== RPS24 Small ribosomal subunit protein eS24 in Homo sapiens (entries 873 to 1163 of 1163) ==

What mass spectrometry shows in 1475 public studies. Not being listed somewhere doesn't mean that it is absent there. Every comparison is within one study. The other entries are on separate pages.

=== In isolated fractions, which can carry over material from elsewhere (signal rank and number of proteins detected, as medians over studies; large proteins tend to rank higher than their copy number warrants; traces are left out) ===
IGR37 cells, insoluble secretome fraction	no. 88 of 420 (1 study)
U2OS cells, nucleus	no. 170 of 1600 (1 study)
KU812 cells, RNA-binding proteome	no. 170 of 1400 (1 study)
BEAS-2B cells, nucleus	no. 270 of 3600 (1 study)
TOM-1 cells, cell surface	no. 220 of 2300 (1 study)
myoblasts, membranes	no. 250 of 3000 (1 study)
PANC-1 cells, cell surface	no. 180 of 1400 (1 study)
SEM cells, cell surface	no. 230 of 2400 (1 study)
SUP-B15 cells, cell surface	no. 230 of 2300 (1 study)
MRC-5 cells, membranes	no. 250 of 2800 (1 study)
trophectoderm stem cells, nanovesicles	no. 220 of 2100 (1 study)
C-33 A cells, cytoplasm	no. 240 of 2300 (1 study)
BLaER1 cells, chromatin	no. 340 of 4800 (1 study)
HEK293T cells, microsomes	no. 400 of 6400 (1 study)
HEK293 cells, Sarkosyl-soluble fraction	no. 290 of 3300 (1 study)
BEL-1 cells, cell surface	no. 240 of 2300 (1 study)
MT-2 cells, culture medium (Homo sapiens with human T-lymphotropic virus 1)	no. 150 of 830 (1 study)
ARH-77 cells, cell surface	no. 270 of 2500 (1 study)
MIA PaCa-2 cells, membranes	no. 260 of 2300 (1 study)
HEK293T cells, extracellular vesicles	no. 270 of 2300 (4 studies, 230 to 550)
foreskin fibroblasts, cytoplasm	no. 420 of 5900 (1 study)
MDA-MB-231 cells, cytosol	no. 360 of 4200 (1 study)
16HBE14o- cells, microvesicles	no. 340 of 3800 (1 study)
MCF7 cells, cytosol	no. 160 of 810 (1 study)
Huh7 cells, cytoplasm	no. 420 of 5700 (1 study)
RS4;11 cells, cell surface	no. 290 of 2600 (1 study)
SH-SY5Y cells, plasma membrane	no. 390 of 4600 (1 study)
SK-OV-3 cells, extracellular vesicles	no. 200 of 1200 (1 study)
THP-1 cells, culture medium	no. 260 of 2000 (1 study)
HT-1197 cells, amyloid fraction	no. 220 of 1500 (1 study)
vascular smooth muscle cells, extracellular vesicles	no. 360 of 3900 (1 study)
EBV B lymphoblastoid cells, cell surface	no. 310 of 2700 (1 study)
REH cells, cell surface	no. 290 of 2300 (1 study)
MOLM-14 cells, extracellular vesicles	no. 330 of 2800 (1 study)
BJ fibroblasts, protein aggregates	no. 240 of 1500 (1 study)
KG-1a cells, SMA-resistant membranes	no. 330 of 2700 (1 study)
IMR-5 cells, plasma membrane	no. 440 of 4500 (1 study)
16HBE14o- cells, microvesicles (Homo sapiens with Mycobacteroides abscessus)	no. 440 of 4500 (1 study)
Caco-2 cells, culture medium	no. 300 of 2000 (1 study)
NCCIT cells, membranes	no. 390 of 3400 (1 study)
BV-173 cells, cell surface	no. 340 of 2500 (1 study)
UM-UC-3 cells, extracellular matrix	no. 170 of 650 (1 study)
KE-37 cells, centrosomes	no. 370 of 3000 (1 study)
RPE-1 cells, cell-derived extracellular matrix	no. 240 of 1200 (1 study)
metastatic melanoma tissue, extracellular vesicles	no. 540 of 6000 (1 study)
apoptotic bodies, extracellular vesicles	no. 330 of 2200 (1 study)
lung fibroblasts, extracellular matrix	no. 200 of 850 (1 study)
foreskin fibroblasts, nucleus	no. 490 of 4500 (1 study)
liver, microsomes	no. 470 of 3800 (1 study)
HCT116 cells, nucleus	no. 460 of 3500 (3 studies, 370 to 560)
naive pluripotent stem cells, chromatin	no. 580 of 5600 (1 study)
fetal cortex cerebroids, soluble ECM fraction	no. 420 of 2800 (1 study)
NBL-S cells, plasma membrane	no. 560 of 4800 (1 study)
KOPN-8 cells, cell surface	no. 380 of 2100 (1 study)
kidney organoids, extracellular matrix	no. 490 of 3500 (1 study)
HCT116 cells, cytoplasm	no. 480 of 3200 (1 study)
NB-EBC1 cells, plasma membrane	no. 600 of 5000 (1 study)
SK-N-BE(2)-C cells, plasma membrane	no. 600 of 4900 (1 study)
fibroblasts, nucleus	no. 690 of 6600 (1 study)
NLF cells, plasma membrane	no. 560 of 4300 (1 study)
breast fibroblasts, extracellular vesicles	no. 380 of 1900 (1 study)
fibroblasts, nucleus (Homo sapiens with Murine respirovirus)	no. 720 of 6600 (1 study)
RL95-2 cells, extracellular vesicles	no. 340 of 1400 (1 study)
induced pluripotent stem cells, mitochondria-enriched membranes	no. 520 of 3300 (1 study)
MIA PaCa-2 cells, cell surface	no. 330 of 1300 (1 study)
HEK293F cells, nucleus	no. 650 of 5100 (1 study)
fibroblasts, mitochondria-enriched membranes	no. 510 of 3100 (1 study)
U2OS cells, mitochondria-enriched membranes	no. 570 of 3900 (1 study)
HAP1 cells, mitochondria	no. 480 of 2700 (1 study)
neuroblastoma tumoroids, culture medium	no. 320 of 1200 (1 study)
trophectoderm stem cells, extracellular vesicles	no. 440 of 2300 (1 study)
pancreatic cancer cell lines, cell surface	no. 560 of 3600 (1 study)
iPSC-derived astrocytes, extracellular vesicles	no. 580 of 3600 (1 study)
MDA-MB-231 cells, extracellular vesicles	no. 420 of 1900 (1 study)
Jurkat cells, extracellular vesicles	no. 540 of 3100 (2 studies, 370 to 710)
RPMI 8226 cells, cell surface	no. 530 of 2900 (2 studies, 440 to 620)
K562 cells, mitochondria insoluble fraction	no. 510 of 2700 (1 study)
substantia nigra, neuromelanin granules	no. 420 of 1800 (1 study)
ascites, extracellular vesicles	no. 390 of 1500 (1 study)
stomach, ultrafiltrate below 10 kDa	no. 420 of 1700 (1 study)
HCT116 cells, membranes	no. 630 of 3800 (1 study)
NCI-H358 tumoroids, extracellular matrix extract	no. 520 of 2500 (1 study)
PNT2 cells, membranes	no. 570 of 3000 (1 study)
Man-13 embryonic stem cells, culture medium	no. 500 of 2300 (1 study)
KBM-7 cells, chromatin	no. 600 of 3200 (1 study)
SU-DHL-5 cells, chromatin	no. 620 of 3400 (1 study)
MOLM-13 cells, mitochondria	no. 490 of 2100 (1 study)
lung adenocarcinoma cell lines, membranes	no. 500 of 2200 (1 study)
K562 cells, mitochondria soluble fraction	no. 500 of 2200 (1 study)
liver, low-speed pellet	no. 650 of 3600 (1 study)
Kelly cells, plasma membrane	no. 630 of 3400 (1 study)
HEK293T cells, mitochondria	no. 580 of 2800 (2 studies, 540 to 620)
kidney organoids, cellular fraction	no. 710 of 4100 (1 study)
Huh7 cells, nucleus	no. 730 of 4200 (1 study)
U2OS cells, chromatin	no. 620 of 3100 (1 study)
U937 cells, culture medium	no. 520 of 2100 (1 study)
pancreatic stellate cells, cell surface	no. 480 of 1800 (1 study)
MDA-MB-231 cells, membranes	no. 760 of 4300 (1 study)
MDA-MB-231 cells, nucleus	no. 790 of 4600 (1 study)
engineered vascular tissue, soluble extract	no. 1100 of 8100 (1 study)
colorectal cancer cell lines, culture medium	no. 750 of 4100 (1 study)
SH-SY5Y cells, cell surface	no. 560 of 2300 (1 study)
SK-BR-3 cells, membranes	no. 580 of 2500 (1 study)
HEK293T cells, FUS droplets	no. 580 of 2400 (1 study)
H1299 cells, nuclear inclusions	no. 710 of 3300 (1 study)
cerebral cortex, microvessels	no. 960 of 6100 (1 study)
LAPC-4 cells, extracellular vesicles	no. 960 of 5600 (1 study)
HEK293 cells, nucleoplasm	no. 780 of 3700 (2 studies, 410 to 1200)
KM12L4a cells, culture medium	no. 680 of 2700 (1 study)
lung, soluble fraction	no. 640 of 2300 (1 study)
fetal cortex cerebroids, cellular CHAPS-soluble fraction	no. 700 of 2700 (1 study)
glioblastoma cells, mitochondria-associated membranes	no. 1200 of 7500 (1 study)
HCT116 cells, mitochondria	no. 710 of 2700 (1 study)
cancer-associated fibroblasts, culture medium	no. 880 of 4100 (1 study)
SiHa cells, cytoplasm	no. 640 of 2200 (1 study)
pancreatic cancer cell lines, culture medium	no. 900 of 4100 (1 study)
IMR-90 cells, soluble fraction	no. 1200 of 7100 (1 study)
lung cancer cell lines, culture medium	no. 900 of 4100 (1 study)
spinal cord, synaptoneurosomes	no. 1100 of 5500 (1 study)
fibroblasts, cytosol	no. 1100 of 6100 (1 study)
neuroblastoma xenograft, plasma membrane	no. 930 of 4300 (1 study)
pancreatic cancer cell lines, nucleus	no. 770 of 2800 (1 study)
SK-N-AS cells, plasma membrane	no. 980 of 4400 (1 study)
NCI-H358 cells in decellularized lung scaffold, extracellular matrix extract (Homo sapiens with Rattus norvegicus)	no. 850 of 3000 (1 study)
fibroblasts, cytosol (Homo sapiens with Murine respirovirus)	no. 1200 of 5900 (1 study)
pancreatic ductal adenocarcinoma cells, secretome	no. 880 of 3100 (1 study)
HEK293 cells, mitochondria	no. 1300 of 4900 (2 studies, 700 to 1900)
HEK293 cells, soluble fraction	no. 1200 of 4300 (1 study)
HEK293 cells, chromatin	no. 1300 of 4500 (1 study)
A549 cells, early endosomes (Homo sapiens with Influenza A virus)	no. 2200 of 7400 (1 study)

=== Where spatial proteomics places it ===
dense cytosol	MRC-5 cells, fibroblasts
nucleus	U2OS cells, NCI-H1568 cells, NCI-H1975 cells, NCI-H2009 cells, NCI-H727 cells
high-density nucleosol, including ribosome	HCC827 cells, MCF7 cells, NCI-H322 cells, U251 cells

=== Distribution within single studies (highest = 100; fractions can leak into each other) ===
thyroid cancer cells 100, pleura cancer cell lines 88, soft tissue cancer cell lines 82, bone cancer cell lines 78, down to autonomic ganglia cancer cell lines 43
induced pluripotent stem cells 100, neural progenitor cells 59, cortical neurons 47
TOM-1 cells cell surface 100, SEM cells cell surface 89, SUP-B15 cells cell surface 72, BEL-1 cells cell surface 71, down to KOPN-8 cells cell surface 44
HEL92.1.7 cells 100, SD-1 cells 88, OCI-AML5 cells 87, U-937 cells 76, down to MM1 cells 41
SU.86.86 cells 100, KYSE-270 cells 72, TT cells 48, COR-L24 cells 41
MKN cells 100, NUGC cells 67, HFE cells 18
Panc 10.05 cells 100, MIA PaCa-2 cells 90, SW1990 cells 76, AsPC-1 cells 69, down to PANC-1 cells 46
pancreatic stellate cells 100, PANC-1 cells 15, PANC-1 and stellate cell co-culture 14
ES-2 cells 100, A2780 cells 85, JHOC-5 cells 83, IGROV1 cells 75, down to CaOV3 cells 45
bone marrow reticulocytes 100
fractions of HEK293T cells: microsomes 100, REEP5-positive ER membrane vesicles 25, whole 23
fractions of HEK293T cells: microsomes 100, SEC61b-positive ER membrane vesicles 25, whole 19

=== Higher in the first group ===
PeS-9 (4 µM, 48 h) vs DMSO vehicle — human 22Rv1 prostate cancer cells — 2.1-fold (n=3)
Entamoeba histolytica infection vs uninfected — 3D intestinal tissue model of human colon — quantified only in infected (n=3)
bone marrow (immature) reticulocytes vs circulating reticulocytes — human bone marrow reticulocytes vs human circulating reticulocytes isolated from peripheral blood — 29-fold (n=4)
96 h after BCR stimulation vs before stimulation — primary chronic lymphocytic leukemia B cells from peripheral blood of patients, cultured ex vivo — quantified only in 96 h (n=6)
passage 6 of conversion vs primed hESCs — acid-extracted nuclear proteins from human H9 embryonic stem cells — 1.7-fold (n=4)
MG132 vs DMSO in cysteine-free medium — human HEK293T cells — 2.6-fold (n=4)
HNF4A DNA-binding domain deletion vs wild type, at day 16 — immature hepatocytes (day 16 of differentiation) derived from human embryonic stem cells — 1.8-fold (n=4)
50 µM mitragynine (24 h) vs DMSO vehicle — human HT-29 colorectal adenocarcinoma cells — 1.9-fold (n=5)
aneurysm tissue without thrombus vs control aorta — infrarenal abdominal aorta tissue from human adults — 1.7-fold (n=5)
JC polyomavirus infection (day 14) vs mock infection — small extracellular vesicles from the supernatant of human iPSC-derived astrocytes — 2.2-fold (n=4)
JC polyomavirus infection (day 21) vs mock infection — small extracellular vesicles from the supernatant of human iPSC-derived astrocytes — 2.7-fold (n=4)
JC polyomavirus infection (day 28) vs mock infection — small extracellular vesicles from the supernatant of human iPSC-derived astrocytes — 2.6-fold (n=4)
chronic BRAF-inhibitor resistant vs parental, both DMSO-treated — human K029A melanoma cells — 1.3-fold (n=3)
hepatocellular carcinoma vs intrahepatic cholangiocarcinoma on normal liver — fresh-frozen tumour tissue from patients with liver or bile duct cancers — 2.1-fold (n=6)
severe alcohol-related hepatitis vs healthy liver — RIPA-insoluble protein fraction of human liver tissue — 2.4-fold (n=11)
CL1-5 cell line vs CL1-0 cell line — membrane proteins from human lung adenocarcinoma cell lines — 2.2-fold (n=3)
classical Hodgkin lymphoma cells vs small lymphocytic lymphoma cells — laser-microdissected cells from FFPE lymph node tissue of a patient with composite lymphoma — 2.2-fold (n=4, technical repeats)
formalin-fixed paraffin-embedded vs fresh frozen preservation — WHO grade I meningioma tumour tissue from patients — 3.9-fold (n=8)
COX4I1 sgRNA vs control sgRNA — mitochondria isolated from human MOLM-13 Cas9-expressing leukemia cells — 1.5-fold (n=3)
cisplatin-induced drug-resistant cells vs parental — single human PC3 prostate cancer cells — 5.1-fold (n=72)
48 h after enzymatic dissociation vs undissociated monolayer — human induced pluripotent stem cell-derived retinal pigment epithelium monolayers — 1.9-fold (n=3)
formic acid vs water resuspension of the pellet — proteinase K-resistant amyloid-enriched pellet from human RT4 bladder cancer cells — 10-fold (n=3)
stage T1 grade 2-3 vs stage Ta grade 1 tumours — urothelial bladder cancer tissue from patients — 2-fold (n=6)
stage T2-T3 grade 3 vs stage Ta grade 1 tumours — urothelial bladder cancer tissue from patients — 2.1-fold (n=6)

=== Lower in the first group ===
term vs second trimester gestation — extracellular vesicles isolated from human amniotic fluid — 2.2-fold (n=6)
osteogenic induction for 14 days vs growth medium (day 0), mock control cells — human ASC/TERT1 adipose-derived mesenchymal stem cells carrying an empty vector — 1.6-fold (n=3)
ARDS vs healthy control — sorted CD14++CD16- classical blood monocytes of adults — 3.8-fold (n=4)
COVID-19 patients vs healthy controls — high-abundance-protein-depleted serum from adult humans — 1.6-fold (n=7)
prototypic OROV BeAn infection vs mock — brain organoids derived from human induced pluripotent stem cells — 2-fold (n=3)
novel reassortant OROV infection vs mock — brain organoids derived from human induced pluripotent stem cells — 1.9-fold (n=3)
TWS119 (7 µmol/L) vs DMSO — chronically stimulated human primary CD8+ T cells expanded in culture — 2.7-fold (n=3)
day 43 vs day 0 of differentiation — human cerebral organoids derived from stem cells — 1.6-fold (n=4)
day 70 vs day 0 of differentiation — human cerebral organoids derived from stem cells — 1.8-fold (n=4)
day 120 vs day 0 of differentiation — human cerebral organoids derived from stem cells — 1.8-fold (n=4)
cortical organoids (IDMA medium) vs undifferentiated iPSCs — 10-week cortical organoids differentiated from human induced pluripotent stem cells vs human induced pluripotent stem cells (UCLiOO017-A-1 line) — quantified only in iPSC (n=3)
FBL knockdown vs scrambled control, 96 h — cultured human cells — 1.4-fold (n=3)
STM METTL3 inhibitor vs DMSO — cultured human cells — 1.5-fold (n=4)
conversion into adipocyte-like cells vs non-converted fibroblasts — normal human dermal fibroblasts cultured in vitro — 1.6-fold (n=6)
14 days of differentiation (PBS) vs undifferentiated — human neural stem cells differentiated in culture for 14 days vs human neural stem cells in culture — 1.6-fold (n=3)
120 days of differentiation vs undifferentiated stem cells — human neocortex-derived neuroepithelial stem cell cultures — 1.8-fold (n=2)
neoplastic parenchyma vs histologically healthy acinar parenchyma — microdissected parenchymal regions of pancreas from pancreatic ductal adenocarcinoma patients — 2.8-fold (n=9)
heat shock vs control — crude chromatin fraction of human HEK293 cells — 1.7-fold (n=3)
day 12 of hepatogenic differentiation vs day 0 undifferentiated — human induced pluripotent stem cells undergoing hepatogenic differentiation — 3-fold (n=4)
day 12 of HC3X differentiation vs day 0 undifferentiated — human induced pluripotent stem cells undergoing hepatogenic differentiation — 3.3-fold (n=4)
day 20 of HC3X differentiation vs day 0 undifferentiated — human induced pluripotent stem cells undergoing hepatogenic differentiation — 3.2-fold (n=4)
simvastatin (25 µM, 48 h) vs vehicle control — human HepG2 cells — 2.1-fold (n=3, technical repeats)
Torin2 (24 h) vs DMSO — human HMC3 microglial cells — 1.8-fold (n=3)
SARS-CoV infection (24 h) vs mock — human Huh7 hepatoma cells — 1.4-fold (n=3)
day 7 vs day 0 of differentiation — human imBMEP-A immortalized bone marrow erythroid progenitor cells — 2.2-fold (n=8)
induced hepatocytes vs iPSCs, both control — induced hepatocytes differentiated from human iPSCs in culture vs human induced pluripotent stem cells — 1.6-fold (n=5)
day 4 vs day 0 of neuronal differentiation — H9 human embryonic stem cells differentiating into induced neurons by NGN2 induction — 1.5-fold (n=2)
day 6 vs day 0 of neuronal differentiation — H9 human embryonic stem cells differentiating into induced neurons by NGN2 induction — 1.6-fold (n=2)
day 8 vs day 0 of neuronal differentiation — H9 human embryonic stem cells differentiating into induced neurons by NGN2 induction — 1.5-fold (n=2)
day 10 vs day 0 of neuronal differentiation — H9 human embryonic stem cells differentiating into induced neurons by NGN2 induction — 1.6-fold (n=2)
day 12 vs day 0 of neuronal differentiation — H9 human embryonic stem cells differentiating into induced neurons by NGN2 induction — 1.8-fold (n=2)
9 days of differentiation vs undifferentiated iPSCs — human iPSC-derived NGN2-induced glial-free excitatory neurons (igNeurons) differentiated from iPSCs — 3.8-fold (n=3)
day 40 neurons vs undifferentiated iPSCs — human iPSC-derived NGN2-induced glial-free excitatory neurons (igNeurons) differentiated from iPSCs — 7.7-fold (n=3)
day 7 of neuronal induction vs undifferentiated iPSCs — human iPSC-derived cells carrying doxycycline-inducible NGN2, cultured feeder-free — 2-fold (n=3)
day 14 of neuronal induction vs undifferentiated iPSCs — human iPSC-derived cells carrying doxycycline-inducible NGN2, cultured feeder-free — 1.9-fold (n=3)
day 60 vs day 5 of maturation, cTnC D65A mutant — human iPSC-derived cardiomyocytes — 5.3-fold (n=3)
day 17 of differentiation vs day 0 — human induced pluripotent stem cells differentiated into keratinocytes in culture — 1.8-fold (n=5)
day 7 of neuronal differentiation vs undifferentiated iPSCs — human KOLF2.1J iPSCs differentiated into neurons in culture — 2.1-fold (n=5)
day 10 of neuronal differentiation vs undifferentiated iPSCs — human KOLF2.1J iPSCs differentiated into neurons in culture — 2.7-fold (n=5)
day 14 of neuronal differentiation vs undifferentiated iPSCs — human KOLF2.1J iPSCs differentiated into neurons in culture — 3.1-fold (n=5)
day 21 of neuronal differentiation vs undifferentiated iPSCs — human KOLF2.1J iPSCs differentiated into neurons in culture — 3.1-fold (n=5)
day 28 of neuronal differentiation vs undifferentiated iPSCs — human KOLF2.1J iPSCs differentiated into neurons in culture — 2.6-fold (n=5)
day 5 vs day 0 of doxycycline-induced NGN3 differentiation — human NGN3-inducible iPSC-derived neurons (NGN3m line) differentiated in culture — 1.6-fold (n=3)
day 7 of differentiation vs day 0 iPSCs — human Ff-I01 iPSCs differentiated into hepatocyte-like cells in 2D culture — 2.4-fold (n=3)
day 9 of differentiation vs day 0 iPSCs — human Ff-I01 iPSCs differentiated into hepatocyte-like cells in 2D culture — 1.5-fold (n=3)
day 11 of differentiation vs day 0 iPSCs — human Ff-I01 iPSCs differentiated into hepatocyte-like cells in 2D culture — 1.4-fold (n=3)
day 13 of differentiation vs day 0 iPSCs — human Ff-I01 iPSCs differentiated into hepatocyte-like cells in 2D culture — 1.7-fold (n=3)
day 17 of differentiation vs day 0 iPSCs — human Ff-I01 iPSCs differentiated into hepatocyte-like cells in 2D culture — 1.8-fold (n=2)
apical-out suspension culture vs Matrigel culture, both in differentiation medium for 6 days — human jejunal enteroids derived from adult stem cells — 1.7-fold (n=4)
PMA vs untreated, in SNORD127-inactivated cells — human K562 cells with SNORD127 gene inactivated — 1.6-fold (n=3)
ATP6V1E1 knockdown vs non-targeting control — lysosomes isolated by Lyso-IP from human K562 CRISPRi cells (total lysosomal extract) — 1.3-fold (n=3)
aortic valve stenosis vs mitral valve regurgitation — left ventricular myocardial tissue of human adults — 1.6-fold (n=17)
day 15 of differentiation vs day 0, wild type — human LUHMES cells differentiated towards neurons in culture — 2-fold (n=3)
co-culture with neural progenitor cells vs spheroids alone — human MCF-7 breast cancer cells FACS-sorted from 3D spheroids — 1.3-fold (n=4)
palbociclib (7 days) vs DMSO, in serum-containing medium — human MDA-MB-231 breast cancer cells — 1.6-fold (n=2)
palbociclib (7 days) vs DMSO, serum-free medium for the last 24 h — human MDA-MB-231 breast cancer cells — 1.3-fold (n=3)
palbociclib (7 days) vs DMSO — serum-free culture medium of human MDA-MB-231 breast cancer cells — 1.5-fold (n=3)
TR-57 (150 nM, 48 h) vs DMSO vehicle — human MDA-MB-231 triple-negative breast cancer cells — 1.6-fold (n=11)
100 nM crenolanib vs DMSO control — extracellular vesicles secreted by human MOLM-14 acute myeloid leukemia cells — 1.6-fold (n=3)
10 nM crenolanib plus 50 nM HPI-1 vs DMSO control — extracellular vesicles secreted by human MOLM-14 acute myeloid leukemia cells — 1.7-fold (n=3)
interferon gamma (M1 polarisation) vs M-CSF-only control — surface proteins of human monocyte-derived macrophages differentiated in culture from CD14+ blood monocytes — 1.7-fold (n=2)
differentiation time point 10 vs time point 1 — human iPSC-derived patterned motor neurons — 2.4-fold (n=2)
differentiation medium vs proliferation medium — immortalized human skeletal muscle cells (7304.1 line) in differentiation medium vs immortalized human skeletal muscle cells (7304.1 line) in proliferation medium — 1.5-fold (n=3)
day 21 neural stem cells vs day 0 iPSCs — 3D neural stem cell spheroids derived from human SBAD2 iPSCs by neural induction vs human SBAD2 induced pluripotent stem cells — 2.3-fold (n=5)
acinar cell carcinoma vs normal — formalin-fixed paraffin-embedded pancreas tissue from people — 1.9-fold (n=9)
pancreatoblastoma vs normal — formalin-fixed paraffin-embedded pancreas tissue from people — 1.6-fold (n=9)
pancreatic ductal adenocarcinoma vs normal — formalin-fixed paraffin-embedded pancreas tissue from people — 3.6-fold (n=9)
5 uM brequinar (24 h) vs DMSO — human PaTu-8902 pancreatic cancer cells — 1.4-fold (n=3)
500 nM brequinar (7 days) vs DMSO — human PaTu-8902 pancreatic cancer cells — 1.7-fold (n=3)
5 uM brequinar (7 days) vs DMSO — human PaTu-8902 pancreatic cancer cells — 2.6-fold (n=3)
5 uM brequinar (24 h) vs DMSO — human PaTu-8988T pancreatic cancer cells — 1.4-fold (n=3)
6 h recovery vs no recovery after 1.75 mM formaldehyde, CSB knockout — DNA-cross-linked proteins purified (PxP) from human RPE1 cells — 3.6-fold (n=3)
retinoic acid (7 days) vs vehicle — human SH-SY5Y neuroblastoma cells — 1.6-fold (n=3)
differentiated vs undifferentiated, wild type — human SH-SY5Y neuroblastoma cells — 2.5-fold (n=3)
retinoic acid in 10% FBS for 6 days vs undifferentiated — human SH-SY5Y neuroblastoma cells — 2.6-fold (n=3)
retinoic acid then retinoic acid plus TPA in 10% FBS for 6 days vs undifferentiated — human SH-SY5Y neuroblastoma cells — 2.6-fold (n=3)
retinoic acid in 3% FBS for 6 days vs undifferentiated — human SH-SY5Y neuroblastoma cells — 3.8-fold (n=3)
retinoic acid then retinoic acid plus TPA in 3% FBS for 6 days vs undifferentiated — human SH-SY5Y neuroblastoma cells — 2.1-fold (n=3)
abrocitinib 4 weeks vs before treatment, lesional skin — skin tape strips from adults with moderate-to-severe atopic dermatitis, abrocitinib arm — 1.9-fold (n=11)
500 nM decitabine vs untreated — human SKOV3-IP1 ovarian cancer cells — 3.1-fold (n=3)
periprosthetic joint infection vs non-infectious arthroplasty failure — sonicate fluid from arthroplasty components removed at revision surgery from people — 1.7-fold (n=24)
8 days vs 0 min of differentiation — human pluripotent stem cells differentiating into cerebral organoids — 1.3-fold (n=4)
FB23-2 (8 µM, 24 h) vs DMSO — patient-derived SU-DIPGXIII diffuse midline glioma cells — 1.6-fold (n=3)
hypoxia vs normoxia, both at pH 7.4 — human SW1222 colorectal cancer cells — 1.7-fold (n=3)
oxaliplatin vs untreated, both with scramble siRNA — human SW620 colorectal cancer cells — 5-fold (n=3)
oxaliplatin vs untreated, both with OGT knockdown — human SW620 colorectal cancer cells — 4-fold (n=3)
DON vs untreated — human U1 promonocytic cells latently infected with HIV-1 — 1.5-fold (n=3)
DON plus prostratin vs untreated — human U1 promonocytic cells latently infected with HIV-1 — 1.6-fold (n=3)
DON vs untreated — human U937 promonocytic cells — 1.5-fold (n=3)
DON plus prostratin vs untreated — human U937 promonocytic cells — 1.7-fold (n=3)
reconditioning with whole blood vs decellularized — tissue-engineered human veins — 1.4-fold (n=15)

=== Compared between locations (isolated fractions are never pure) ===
late vs early endosomes, infected without amphotericin B — Homo sapiens A549 cells — 1.6-fold lower (n=3)
P1 subpopulation vs unfractionated bulk sEVs — Homo sapiens cardiac progenitor cells extracellular vesicles — 2.5-fold lower (n=4)
P1 vs P2 subpopulation — small extracellular vesicles from human cardiac progenitor cell cultures, SEC-separated — 2.7-fold lower (n=4)
nucleus vs cytosol, resting cells — Homo sapiens CD4+ T cells — 2.7-fold lower (n=3)
membrane/organelle fraction vs cytosol, resting cells — Homo sapiens CD4+ T cells — 3.1-fold lower (n=3)
nucleus vs cytoplasm in mock-infected cells — Homo sapiens cultured cells — 1.6-fold higher (n=4)
supermeres vs extracellular vesicle pellet, 2D culture — conditioned medium of human DiFi colorectal cancer cells — 7.3-fold lower (n=3)
exomeres vs extracellular vesicle pellet, 3D culture — conditioned medium of human DiFi colorectal cancer cells — 5.9-fold lower (n=3)
supermeres vs extracellular vesicle pellet, 3D culture — conditioned medium of human DiFi colorectal cancer cells — quantified only in EV pellet 3D (n=3)
fibroblastic foci vs IPF alveoli — laser-capture microdissected formalin-fixed lung tissue from humans — 2.3-fold higher (n=12)
nuclear fraction vs cytoplasmic fraction — Homo sapiens HEK293F cells — 3-fold lower (n=4)
microsomes vs cell lysate — human HEK293T cells expressing cleavable epitope-tagged REEP5 — 4.2-fold higher (n=3)
microsomes vs cell lysate — human HEK293T cells expressing cleavable epitope-tagged SEC61b — 5.1-fold higher (n=3)
KURAMOCHI vs CAOV3 cells — Homo sapiens — 1.5-fold higher (n=6)
low-density vs normal-density neutrophils, both from G-CSF-treated donors — Homo sapiens — 3-fold higher (n=6)
nucleus vs whole cell input — human neural stem cells — 1.7-fold lower (n=4)
nucleus vs cytosol — human neural stem cells — 2-fold lower (n=4)
islets vs exocrine tissue, non-pregnant — Homo sapiens — 3-fold lower (n=6)
RKO cells vs iPSCs — Homo sapiens — 1.3-fold lower (n=3)
skull vs pelvis — Homo sapiens — 2-fold lower (n=15)
small extracellular vesicles vs cell lysate — human SW480 colorectal cancer cells — 1.7-fold lower (n=3)
large extracellular vesicles vs cell lysate — human SW480 colorectal cancer cells — 1.5-fold lower (n=3)
small membrane-bound remnants vs cell lysate — human SW480 colorectal cancer cells — 1.7-fold higher (n=3)
large extracellular vesicles vs cell lysate — human SW620 colorectal cancer cells — 3.3-fold lower (n=3)

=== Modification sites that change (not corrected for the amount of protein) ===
K122 acetylation (P62847): HDAC3 knockout with catalytically inactive HDAC3 vs wild type — human HAP1 cells — 1.4-fold lower (n=3)
K129 acetylation (P62847): KANSL2 knockout vs wild type — human JJN3 multiple myeloma cells — 1.6-fold higher (n=4)
K83 GlyGly(K) remnant of ubiquitin and ISG15 conjugation (P62847): ISG15 knockdown vs control — lipid droplets isolated from oleic acid-treated, Mycobacterium tuberculosis-infected human THP-1 macrophages — 2.2-fold lower (n=3)
K99 ubiquitination (GlyGly-Lys) (P62847): SARS-CoV-2 infection (24 h) vs mock — human A549-ACE2 cells — 2.5-fold lower (n=4)
K99 acetylation (P62847): HDAC3 knockout with catalytically inactive HDAC3 vs wild type — human HAP1 cells — 1.5-fold lower (n=3)
Y76 phosphorylation (P62847): regorafenib, selumetinib, vemurafenib and GDC-0994 combination vs vehicle — human SW620 colorectal carcinoma cells — 3.1-fold lower (n=2)
Y81 phosphotyrosine (P62847): ETC-159 (56 h) vs vehicle — orthotopic xenograft tumours of human HPAF-II pancreatic cancer cells in NSG mice — 6-fold lower (n=5)